RPS6 (40S ribosomal protein S6) in Canis lupus

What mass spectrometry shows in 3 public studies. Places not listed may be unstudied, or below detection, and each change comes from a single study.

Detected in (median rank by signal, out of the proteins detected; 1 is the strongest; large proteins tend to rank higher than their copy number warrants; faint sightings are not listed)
- endothelial colony-forming cells [#210 of 7200 (1 study)]

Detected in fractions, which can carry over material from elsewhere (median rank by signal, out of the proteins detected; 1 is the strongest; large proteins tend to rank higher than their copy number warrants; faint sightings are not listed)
- dog uterine stromal cells, extracellular vesicles [#27 of 2200 (1 study)]
- jejunum, mucus [#210 of 3500 (1 study)]
- ileum, mucus [#320 of 3100 (1 study)]
- duodenum, mucus [#400 of 3300 (1 study)]
- cecum, mucus [#370 of 2700 (1 study)]
- proximal colon, mucus [#450 of 3200 (1 study)]
- distal colon, mucus [#520 of 3600 (1 study)]